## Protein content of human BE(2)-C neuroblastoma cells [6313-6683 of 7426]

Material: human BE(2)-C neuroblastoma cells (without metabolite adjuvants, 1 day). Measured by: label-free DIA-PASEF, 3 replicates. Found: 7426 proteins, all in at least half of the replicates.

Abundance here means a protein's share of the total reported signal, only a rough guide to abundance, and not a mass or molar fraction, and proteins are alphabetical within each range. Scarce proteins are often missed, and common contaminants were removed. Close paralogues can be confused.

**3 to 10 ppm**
- ACOT11
- ADGRE5
- AEBP2
- AGAP1
- AGTRAP
- AIRIM
- AKAP10
- AKAP11
- ALS2
- AMBRA1
- AMMECR1
- AMZ2
- ANKIB1
- ANKRD11
- ANKRD13B
- ANKRD16
- ANKRD50
- ANTKMT
- APC
- APOBEC3D
- APTX
- ARL13B
- ARMC5
- ASTE1
- ASXL2
- ATAD5
- ATAT1
- ATF7
- ATG12
- ATP11A
- ATRIP
- B3GALNT2
- BAP1
- BET1L
- BICRA
- BNIP3
- BRF1
- BRMS1
- BRPF3
- C1orf122
- C2CD2
- C2orf76
- CABLES1
- CAPN7
- CASKIN2
- CBX6
- CCDC77
- CCDC92
- CCNA2
- CCNYL1
- CDCA7
- CENPO
- CENPQ
- CENPS
- CEP128
- CEP76
- CEP85
- CFAP97
- CHTF8
- CKAP2L
- CLEC16A
- CLK4
- CLSPN
- CLSTN1
- CMC1
- CMC4
- CNNM2
- CNOT8
- COLGALT2
- COMTD1
- COP1
- CRPPA
- CRTC3
- CSGALNACT1
- CTDSPL
- CWC25
- CXXC5
- DCAF10
- DCAF4
- DCBLD2
- DCLK2
- DDX12P
- DECR2
- DEF8
- DENND11
- DENND2B
- DGKA
- DHRS1
- DHRS13
- DIXDC1
- DMXL1
- DNA2
- DNAJB14
- DNAJB5
- DOCK1
- DPF1
- DXO
- E2F3
- ECHDC3
- ECI2
- EDRF1
- EEF1AKMT2
- EFR3B
- EHD2
- EMC9
- ENOSF1
- EOLA2
- ERCC5
- ERCC6
- EXOG
- EXT1
- FAM167A
- FAM219A
- FBRS
- FBXL6
- FBXO9
- FBXW2
- FGD4
- FGFR1OP2
- FIGNL1
- FLRT3
- FLVCR1
- FRA10AC1
- FRMD4A
- FRMD6
- FRMD8
- FZR1
- GABPB1
- GALNS
- GALNT16
- GALNT3
- GCA
- GLRX2
- GNG12
- GPATCH2
- GPBP1
- GPC4
- GRIA4
- GRN
- GUCY1A1
- GULP1
- GZF1
- HABP2
- HACE1
- HAUS1
- HCFC2
- HERC2P3
- HERPUD1
- HGFAC
- HMGXB4
- HYCC2
- IGSF8
- ING4
- INPP5A
- IRF6
- ITGA9
- ITGB3BP
- JUN
- JUND
- KANK2
- KAT14
- KDM5B
- KDM8
- KLHDC3
- KLHL8
- KMT5B
- KPTN
- KSR1
- KXD1
- LENG9
- LIAS
- LIMK2
- LIN54
- LIPE
- LMF1
- LRCH3
- LRIG2
- LRRC8D
- LZTR1
- MAFG
- MAP3K4
- MAPK7
- MAPK8IP2
- MAPKAP1
- MAPKAPK5
- MARF1
- MBIP
- METTL18
- MFSD3
- MGAT5
- MIGA1
- MOB3A
- MRC2
- MSL3
- MTHFR
- MTMR12
- MTMR14
- MTMR3
- MTSS1
- MUS81
- MYBL2
- N4BP2L2
- NAAA
- NAB1
- NADSYN1
- NAGPA
- NAPRT
- NBEAL2
- NDST1
- NFKBIB
- NPRL3
- NR2F1
- NTAN1
- ODF2
- OSBPL6
- OSCP1
- PACS2
- PACSIN3
- PAN3
- PAX5
- PBLD
- PCMTD2
- PCNT
- PEX12
- PFKFB3
- PHF19
- PIGA
- PIGH
- PIGM
- PIGQ
- PIK3CA
- PKD2
- PLEKHM2
- PLEKHO1
- PMM1
- POC5
- PODXL2
- POF1B
- POLR2J
- POLR2M
- POLR3H
- POMT2
- PPP1R14B
- PPP1R16B
- PPP1R21
- PSEN1
- PSRC1
- PTPRF
- PUS7L
- PWWP3A
- Q6ZMK1
- QSER1
- R3HDM1
- RABL2A
- RAD51AP1
- RAD51C
- RALBP1
- RAPGEF1
- RAPGEF6
- RBSN
- RCCD1
- RDH10
- REL
- RFXAP
- RGS3
- RGS5
- RHPN2
- RIC1
- RIC8B
- RICTOR
- RLIM
- RMI2
- RND3
- RNF150
- RNF167
- RNF181
- RPS6KA4
- RTKN
- RTTN
- RUSC1
- RXRG
- SASS6
- SCLT1
- SCNM1
- SELENON
- SENP7
- SEPSECS
- SERINC3
- SERPINB9
- SESN3
- SETD1B
- SFT2D3
- SH2D3C
- SH3BP5L
- SHANK2
- SLC25A40
- SLC25A52
- SLC27A6
- SLC35F2
- SLC38A10
- SLC44A1
- SLC5A3
- SLC7A11
- SMG6
- SMPD2
- SNAPC3
- SNX30
- SOS2
- SPG11
- SPHK2
- ST3GAL2
- STOML1
- SUCO
- SYNRG
- TADA3
- TAF1A
- TAF1L
- TAF8
- TANGO6
- TCEA2
- TCEAL6
- TEDC1
- TERF1
- TFPT
- THEM4
- THUMPD2
- TMEM104
- TMEM131L
- TMPPE
- TNIP1
- TP53I11
- TPST1
- TRAF3
- TRAF5
- TRIM41
- TRPT1
- TSC1
- TTC38
- UBE2G1
- UIMC1
- USP30
- USP54
- UXS1
- VLDLR
- VMP1
- VPS37B
- VRK3
- WDR45
- WDR54
- WDR62
- WDR83
- YAE1
- YJU2B
- ZBED4
- ZEB2
- ZFAND3
- ZFP91
- ZFYVE19
- ZNF121
- ZNF131
- ZNF16
- ZNF217
- ZNF451
- ZNF639
- ZNF644
- ZNF664
- ZNF770
- ZNFX1
- ZNRF2
- ZSCAN25
- ZSCAN29